== LOC106575630 Arp2/3 complex 34 kDa subunit, Salmo salar [A0A1S3MX88] ==

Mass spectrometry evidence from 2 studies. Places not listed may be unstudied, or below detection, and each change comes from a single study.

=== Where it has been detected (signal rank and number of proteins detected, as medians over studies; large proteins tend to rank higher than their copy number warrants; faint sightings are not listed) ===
- telencephalon: #540 of 9700 (1 study)
- optic tectum: #610 of 9400 (1 study)
- cerebellum: #660 of 9300 (1 study)
- medulla oblongata: #710 of 9100 (1 study)
- pituitary gland: #740 of 9400 (1 study)
- skin mucus: #460 of 860 (1 study)